## Peptidase M11 gametolysin domain-containing protein (CHLRE_17g718500v5), Chlamydomonas reinhardtii

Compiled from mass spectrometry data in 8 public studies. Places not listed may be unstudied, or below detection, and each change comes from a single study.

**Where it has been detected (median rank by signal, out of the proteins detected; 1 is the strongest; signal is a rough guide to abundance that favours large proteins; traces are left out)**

- cultured cells | #780 of 2200 (6 studies, 340 to 1100)

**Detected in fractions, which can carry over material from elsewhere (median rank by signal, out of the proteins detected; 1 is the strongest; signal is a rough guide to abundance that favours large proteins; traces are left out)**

- culture medium | #3 of 450 (1 study)
- cultured cells, extracellular vesicles | #110 of 1400 (1 study)